## PF3D7_0416200 (Uncharacterized protein) in Plasmodium falciparum

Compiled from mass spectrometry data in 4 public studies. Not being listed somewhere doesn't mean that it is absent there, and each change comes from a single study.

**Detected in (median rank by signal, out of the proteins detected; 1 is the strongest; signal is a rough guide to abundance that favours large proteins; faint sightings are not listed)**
cultured cells (Plasmodium falciparum with Homo sapiens)	no. 1300 of 2500 (1 study)
stage V gametocytes	no. 1500 of 2300 (1 study)
cultured cells	no. 2400 of 4100 (1 study)
asexual blood stage (Plasmodium falciparum with Homo sapiens)	no. 3000 of 5900 (1 study)
gametocytes	no. 3300 of 4700 (1 study)

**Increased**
DPL deletion vs wild type, day 9 — Plasmodium falciparum IGP2 gametocytes in cultured human red blood cells — 1.5× (n=4)